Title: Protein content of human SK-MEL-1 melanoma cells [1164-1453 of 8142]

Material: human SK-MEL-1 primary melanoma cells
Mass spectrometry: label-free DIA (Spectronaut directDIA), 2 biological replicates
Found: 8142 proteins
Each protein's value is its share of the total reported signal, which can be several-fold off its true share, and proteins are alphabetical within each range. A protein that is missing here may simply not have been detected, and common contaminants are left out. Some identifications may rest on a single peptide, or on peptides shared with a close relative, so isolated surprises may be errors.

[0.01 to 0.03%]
Symbol	Name
AARS2	Alanine--tRNA ligase, mitochondrial
ABCB7	Iron-sulfur clusters transporter ABCB7, mitochondrial
ABCD3	ATP-binding cassette sub-family D member 3
ABRACL	Costars family protein ABRACL
ACAA2	3-ketoacyl-CoA thiolase, mitochondrial
ACADS	Short-chain specific acyl-CoA dehydrogenase, mitochondrial
ACADVL	Very long-chain specific acyl-CoA dehydrogenase, mitochondrial
ACSS2	Acetyl-coenzyme A synthetase, cytoplasmic
ACTR3B	Actin-related protein 3B
AFG3L2	Mitochondrial inner membrane m-AAA protease component AFG3L2
AGK	Acylglycerol kinase, mitochondrial
AIMP2	Aminoacyl tRNA synthase complex-interacting multifunctional protein 2
ALG11	GDP-Man:Man(3)GlcNAc(2)-PP-Dol alpha-1,2-mannosyltransferase
AMDHD2	N-acetylglucosamine-6-phosphate deacetylase
AP2M1	AP-2 complex subunit mu
AP2S1	AP-2 complex subunit sigma
AP3D1	AP-3 complex subunit delta-1
AP3S1	AP-3 complex subunit sigma-1
ARFIP1	Arfaptin-1
ARL6IP5	PRA1 family protein 3
ATP6V1C1	V-type proton ATPase subunit C 1
ATP6V1F	V-type proton ATPase subunit F
BCCIP	BRCA2 and CDKN1A-interacting protein
BCL2L13	Bcl-2-like protein 13
BRIX1	Ribosome biogenesis protein BRX1 homolog
BSG	Basigin
BZW1	eIF5-mimic protein 2
CAD	Multifunctional protein CAD
CBX5	Chromobox protein homolog 5
CCAR1	Cell division cycle and apoptosis regulator protein 1
CCND1	G1/S-specific cyclin-D1
CD2BP2	CD2 antigen cytoplasmic tail-binding protein 2
CDK1	Cyclin-dependent kinase 1
CDK5	Cyclin-dependent kinase 5
CELF2	CUGBP Elav-like family member 2
CFL2	Cofilin-2
CHERP	Calcium homeostasis endoplasmic reticulum protein
CHMP5	Charged multivesicular body protein 5
CIAO1	Probable cytosolic iron-sulfur protein assembly protein CIAO1
CIRBP	Cold-inducible RNA-binding protein
CMBL	Carboxymethylenebutenolidase homolog
CMC2	COX assembly mitochondrial protein 2 homolog
CNOT1	CCR4-NOT transcription complex subunit 1
COASY	Bifunctional coenzyme A synthase
COPS5	COP9 signalosome complex subunit 5
COX20	Cytochrome c oxidase assembly protein COX20, mitochondrial
COX8A	Cytochrome c oxidase subunit 8A, mitochondrial
CPNE1	Copine-1
CRYZ	Quinone oxidoreductase
CSDE1	Cold shock domain-containing protein E1
CSK	Tyrosine-protein kinase CSK
CSNK2A1	Casein kinase II subunit alpha
CSNK2B	Casein kinase II subunit beta
CSTF2	Cleavage stimulation factor subunit 2
CTNNBL1	Beta-catenin-like protein 1
CYB5R1	NADH-cytochrome b5 reductase 1
CYC1	Cytochrome c1, heme protein, mitochondrial
CYFIP1	Cytoplasmic FMR1-interacting protein 1
CYP27A1	Sterol 26-hydroxylase, mitochondrial
DAD1	Dolichyl-diphosphooligosaccharide--protein glycosyltransferase subunit DAD1
DCXR	L-xylulose reductase
DDX27	Probable ATP-dependent RNA helicase DDX27
DDX46	Probable ATP-dependent RNA helicase DDX46
DENR	Density-regulated protein
DIAPH1	Protein diaphanous homolog 1
DNAJA3	DnaJ homolog subfamily A member 3, mitochondrial
DNM1L	Dynamin-1-like protein
DPP7	Dipeptidyl peptidase 2
DSTYK	Dual serine/threonine and tyrosine protein kinase
DYNC1I2	Cytoplasmic dynein 1 intermediate chain 2
DYNC1LI1	Cytoplasmic dynein 1 light intermediate chain 1
ECI1	Enoyl-CoA delta isomerase 1, mitochondrial
ECI2	Enoyl-CoA delta isomerase 2
EDF1	Endothelial differentiation-related factor 1
EEF1A2	Elongation factor 1-alpha 2
EIF4G2	Eukaryotic translation initiation factor 4 gamma 2
EIF5	Eukaryotic translation initiation factor 5
EPS15L1	Epidermal growth factor receptor substrate 15-like 1
ERAP1	Endoplasmic reticulum aminopeptidase 1
ERC1	ELKS/Rab6-interacting/CAST family member 1
ERP44	Endoplasmic reticulum resident protein 44
ESYT1	Extended synaptotagmin-1
ESYT2	Extended synaptotagmin-2
FAM210A	Protein FAM210A
FGF1	Fibroblast growth factor 1
FKBP9	Peptidyl-prolyl cis-trans isomerase FKBP9
FLII	Protein flightless-1 homolog
FLNA	Filamin-A
FSCN1	Fascin
FUCA1	Tissue alpha-L-fucosidase
GABARAPL2	Gamma-aminobutyric acid receptor-associated protein-like 2
GATD3	Glutamine amidotransferase-like class 1 domain-containing protein 3, mitochondrial
GCN1	Stalled ribosome sensor GCN1
GET4	Golgi to ER traffic protein 4 homolog
GFPT1	Glutamine--fructose-6-phosphate aminotransferase [isomerizing] 1
GFUS	GDP-L-fucose synthase
GIPC1	PDZ domain-containing protein GIPC1
GM2A	Ganglioside GM2 activator
GMFB	Glia maturation factor beta
GMPPB	Mannose-1-phosphate guanylyltransferase catalytic subunit beta
GNB2	Guanine nucleotide-binding protein G(I)/G(S)/G(T) subunit beta-2
GNL1	Guanine nucleotide-binding protein-like 1
GNS	N-acetylglucosamine-6-sulfatase
GPS1	COP9 signalosome complex subunit 1
GPX4	Phospholipid hydroperoxide glutathione peroxidase GPX4
GRB2	Growth factor receptor-bound protein 2
GSPT1	Eukaryotic peptide chain release factor GTP-binding subunit ERF3A
GYG1	Glycogenin-1
HEBP1	Heme-binding protein 1
HIBADH	3-hydroxyisobutyrate dehydrogenase, mitochondrial
HLA-B	HLA class I histocompatibility antigen, B alpha chain
HLA-C	HLA class I histocompatibility antigen, C alpha chain
HLA-DRB1	HLA class II histocompatibility antigen, DRB1 beta chain
HNRNPLL	Heterogeneous nuclear ribonucleoprotein L-like
HS1BP3	HCLS1-binding protein 3
HSD17B11	Estradiol 17-beta-dehydrogenase 11
HSPB8	Heat shock protein beta-8
HTATSF1	17S U2 SnRNP complex component HTATSF1
HYDIN	Hydrocephalus-inducing protein homolog
ICAM1	Intercellular adhesion molecule 1
IDH3G	Isocitrate dehydrogenase [NAD] subunit gamma, mitochondrial
IFI16	Gamma-interferon-inducible protein 16
IGF2R	Cation-independent mannose-6-phosphate receptor
ILK	Scaffold protein ILK
IPO4	Importin-4
ISCU	Iron-sulfur cluster assembly enzyme ISCU
IST1	IST1 homolog
ITPRID1	Protein ITPRID1
JMJD6	Bifunctional arginine demethylase and lysyl-hydroxylase JMJD6
KLC1	Kinesin light chain 1
KPNA3	Importin subunit alpha-4
LACTB2	Endoribonuclease LACTB2
LASP1	LIM and SH3 domain protein 1
LRRC37B	Leucine-rich repeat-containing protein 37B
LRRFIP1	Leucine-rich repeat flightless-interacting protein 1
LSM12	Protein LSM12
LUC7L	Putative RNA-binding protein Luc7-like 1
MAP1LC3B2/MAP1LC3B	Microtubule-associated protein 1 light chain 3 beta 2
MAP2K1	Dual specificity mitogen-activated protein kinase kinase 1
MAPRE3	Microtubule-associated protein RP/EB family member 3
MARCKS	Myristoylated alanine-rich C-kinase substrate
MBNL1	Muscleblind-like protein 1
MCCC2	Methylcrotonoyl-CoA carboxylase beta chain, mitochondrial
METTL9	Protein-L-histidine N-pros-methyltransferase
MFGE8	Lactadherin
MLPH	Melanophilin
MPRIP	Myosin phosphatase Rho-interacting protein
MRPL11	Large ribosomal subunit protein uL11m
MRPL23	Large ribosomal subunit protein uL23m
MRPL38	Large ribosomal subunit protein mL38
MRPL39	Large ribosomal subunit protein mL39
MRPL49	Large ribosomal subunit protein mL49
MRPS22	Small ribosomal subunit protein mS22
MRPS34	Small ribosomal subunit protein mS34
MRPS7	Small ribosomal subunit protein uS7m
MRTO4	mRNA turnover protein 4 homolog
MTA2	Metastasis-associated protein MTA2
MTX1	Metaxin-1
MVD	Diphosphomevalonate decarboxylase
MYG1	MYG1 exonuclease
MYO10	Unconventional myosin-X
NAA15	N-alpha-acetyltransferase 15, NatA auxiliary subunit
NAGK	N-acetyl-D-glucosamine kinase
NAPG	Gamma-soluble NSF attachment protein
NCKAP1	Nck-associated protein 1
NDUFA2	NADH dehydrogenase [ubiquinone] 1 alpha subcomplex subunit 2
NDUFB10	NADH dehydrogenase [ubiquinone] 1 beta subcomplex subunit 10
NDUFB3	NADH dehydrogenase [ubiquinone] 1 beta subcomplex subunit 3
NDUFB5	NADH dehydrogenase [ubiquinone] 1 beta subcomplex subunit 5, mitochondrial
NDUFS7	NADH dehydrogenase [ubiquinone] iron-sulfur protein 7, mitochondrial
NDUFS8	NADH dehydrogenase [ubiquinone] iron-sulfur protein 8, mitochondrial
NOMO1	BOS complex subunit NOMO1
NSFL1C	NSFL1 cofactor p47
NSUN2	RNA cytosine C(5)-methyltransferase NSUN2
NUBP2	Cytosolic Fe-S cluster assembly factor NUBP2
NUCB2	Nucleobindin-2
NUCKS1	Nuclear ubiquitous casein and cyclin-dependent kinase substrate 1
NUMA1	Nuclear mitotic apparatus protein 1
NUP50	Nuclear pore complex protein Nup50
NXN	Nucleoredoxin
PACSIN3	Protein kinase C and casein kinase substrate in neurons protein 3
PCNP	PEST proteolytic signal-containing nuclear protein
PDAP1	28 kDa heat- and acid-stable phosphoprotein
PDCD6IP	Programmed cell death 6-interacting protein
PDS5A	Sister chromatid cohesion protein PDS5 homolog A
PDXDC1	Pyridoxal-dependent decarboxylase domain-containing protein 1
PEPD	Xaa-Pro dipeptidase
PFDN1	Prefoldin subunit 1
PGAM5	Serine/threonine-protein phosphatase PGAM5, mitochondrial
PGRMC2	Membrane-associated progesterone receptor component 2
PHF5A	PHD finger-like domain-containing protein 5A
PITPNB	Phosphatidylinositol transfer protein beta isoform
PITRM1	Presequence protease, mitochondrial
PLCG1	1-phosphatidylinositol 4,5-bisphosphate phosphodiesterase gamma-1
PNN	Pinin
PNPT1	Polyribonucleotide nucleotidyltransferase 1, mitochondrial
POLR1C	DNA-directed RNA polymerases I and III subunit RPAC1
PPAT	Amidophosphoribosyltransferase
PPIL1	Peptidyl-prolyl cis-trans isomerase-like 1
PPM1G	Protein phosphatase 1G
PPME1	Protein phosphatase methylesterase 1
PPP2R2A	Serine/threonine-protein phosphatase 2A 55 kDa regulatory subunit B alpha isoform
PPP2R5D	Serine/threonine-protein phosphatase 2A 56 kDa regulatory subunit delta isoform
PPP5C	Serine/threonine-protein phosphatase 5
PRMT5	Protein arginine N-methyltransferase 5
PRPF8	Pre-mRNA-processing-splicing factor 8
PRPS1	Ribose-phosphate pyrophosphokinase 1
PRPS2	Ribose-phosphate pyrophosphokinase 2
PSME4	Proteasome activator complex subunit 4
PSPH	Phosphoserine phosphatase
PTGR3	Prostaglandin reductase 3
PTPN1	Tyrosine-protein phosphatase non-receptor type 1
PTTG1IP	Pituitary tumor-transforming gene 1 protein-interacting protein
PWP2	Periodic tryptophan protein 2 homolog
PYCR1	Pyrroline-5-carboxylate reductase 1, mitochondrial
RAB14	Ras-related protein Rab-14
RAB21	Ras-related protein Rab-21
RAB35	Ras-related protein Rab-35
RABL6	Rab-like protein 6
RAD21	Double-strand-break repair protein rad21 homolog
RAD23A	UV excision repair protein RAD23 homolog A
RAD50	DNA repair protein RAD50
RAMAC	RNA guanine-N7 methyltransferase activating subunit
RANBP2	E3 SUMO-protein ligase RanBP2
RAVER1	Ribonucleoprotein PTB-binding 1
RBM4B	RNA-binding protein 4B
RCC2	Protein RCC2
RELA	Transcription factor p65
RFC4	Replication factor C subunit 4
RHOC	Rho-related GTP-binding protein RhoC
RO60	RNA-binding protein RO60
ROMO1	Reactive oxygen species modulator 1
RPL36A	Large ribosomal subunit protein eL42
RPL37A	Large ribosomal subunit protein eL43
RSU1	Ras suppressor protein 1
SAE1	SUMO-activating enzyme subunit 1
SAP18	Histone deacetylase complex subunit SAP18
SBDS	Ribosome maturation protein SBDS
SCP2	Sterol carrier protein 2
SDHB	Succinate dehydrogenase [ubiquinone] iron-sulfur subunit, mitochondrial
SEC24C	Protein transport protein Sec24C
SEC61B	Protein transport protein Sec61 subunit beta
SEC61G	Protein transport protein Sec61 subunit gamma
SERPINB8	Serpin B8
SLC25A13	Electrogenic aspartate/glutamate antiporter SLC25A13, mitochondrial
SLC35B2	Adenosine 3'-phospho 5'-phosphosulfate transporter 1
SMC1A	Structural maintenance of chromosomes protein 1A
SMIM20	Small integral membrane protein 20
SMS	Spermine synthase
SNX12	Sorting nexin-12
SOD2	Superoxide dismutase [Mn], mitochondrial
SPAG9	C-Jun-amino-terminal kinase-interacting protein 4
SPCS1	Signal peptidase complex subunit 1
SPR	Sepiapterin reductase
SRC	Proto-oncogene tyrosine-protein kinase Src
SRRM2	Serine/arginine repetitive matrix protein 2
SSR1	Translocon-associated protein subunit alpha
STK10	Serine/threonine-protein kinase 10
STT3A	Dolichyl-diphosphooligosaccharide--protein glycosyltransferase subunit STT3A
STT3B	Dolichyl-diphosphooligosaccharide--protein glycosyltransferase subunit STT3B
SUMO1	Small ubiquitin-related modifier 1
TCOF1	Treacle protein
TIMM10	Mitochondrial import inner membrane translocase subunit Tim10
TM9SF3	Transmembrane 9 superfamily member 3
TNPO3	Transportin-3
TOMM70	Mitochondrial import receptor subunit TOM70
TPP1	Tripeptidyl-peptidase 1
TPP2	Tripeptidyl-peptidase 2
TRIP13	Pachytene checkpoint protein 2 homolog
TSKS	Testis-specific serine kinase substrate
TTLL12	Tubulin--tyrosine ligase-like protein 12
TUBG1	Tubulin gamma-1 chain
UBA3	NEDD8-activating enzyme E1 catalytic subunit
UBAP2L	Ubiquitin-associated protein 2-like
UBE2E2	Ubiquitin-conjugating enzyme E2 E2
UBXN1	UBX domain-containing protein 1
UCHL3	Ubiquitin carboxyl-terminal hydrolase isozyme L3
UGGT1	UDP-glucose:glycoprotein glucosyltransferase 1
UMPS	Uridine 5'-monophosphate synthase
UNC45A	Protein unc-45 homolog A
UQCRH	Cytochrome b-c1 complex subunit 6, mitochondrial
USP10	Ubiquitin carboxyl-terminal hydrolase 10
VAMP5	Vesicle-associated membrane protein 5
VAPB	Vesicle-associated membrane protein-associated protein B/C
VPS4A	Vacuolar protein sorting-associated protein 4A
VWA3B	von Willebrand factor A domain-containing protein 3B
WDR17	WD repeat-containing protein 17
XPOT	Exportin-T
ZC3H13	Zinc finger CCCH domain-containing protein 13
ZRANB2	Zinc finger Ran-binding domain-containing protein 2